**AAT21 – Aspartate aminotransferase in Candida albicans**

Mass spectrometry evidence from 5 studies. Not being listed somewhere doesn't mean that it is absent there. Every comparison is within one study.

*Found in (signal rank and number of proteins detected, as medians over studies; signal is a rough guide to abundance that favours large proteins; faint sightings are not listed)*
- bone marrow-derived macrophages (Mus musculus with Candida albicans)	no. 1100 of 9300 (1 study)
- cultured cells	no. 720 of 3600 (3 studies, 530 to 2200)

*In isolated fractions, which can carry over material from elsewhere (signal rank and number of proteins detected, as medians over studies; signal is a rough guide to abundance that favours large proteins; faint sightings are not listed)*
- cultured cells, mitochondria	no. 100 of 2000 (1 study)

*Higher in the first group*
- Candida albicans SC5314 cells | Lee medium vs YNB minimal medium | 2.8-fold (n=4)